## Central carbon metabolites in mouse 3T3-L1 preadipocytes before adipogenic induction

3T3-L1 is a mouse embryonic fibroblast line that can be converted into adipocytes and is the most widely used model of fat-cell differentiation. These samples are confluent day-0 preadipocytes in serum-containing medium, taken just before induction with insulin, dexamethasone, rosiglitazone and IBMX. Glycolytic and TCA cycle metabolites were measured by targeted LC-MS/MS.

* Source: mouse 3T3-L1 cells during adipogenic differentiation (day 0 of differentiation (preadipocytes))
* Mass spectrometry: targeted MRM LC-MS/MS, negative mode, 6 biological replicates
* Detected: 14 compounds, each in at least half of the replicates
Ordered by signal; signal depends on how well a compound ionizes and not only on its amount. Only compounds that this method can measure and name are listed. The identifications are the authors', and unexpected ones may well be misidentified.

| rank | name |
| --- | --- |
| 1 | Malic acid |
| 2 | Citric acid |
| 3 | Fructose 1,6-bisphosphate |
| 4 | Succinic acid |
| 5 | 2-Oxoglutaric acid |
| 6 | Glucose 6-phosphate |
| 7 | Aconitic acid |
| 8 | 3-Phosphoglyceric acid |
| 9 | Pyruvic acid |
| 10 | Phosphoenolpyruvic acid |
| 11 | Fructose 6-phosphate |
| 12 | Acetyl-CoA |
| 13 | Fumaric acid |
| 14 | Oxaloacetic acid |

Malate and citrate give the largest signals, followed by fructose 1,6-bisphosphate and succinate, while oxaloacetate and fumarate are among the weakest. Because targeted MS response differs between compounds, the ranking across metabolites is only an approximate guide to their relative amounts.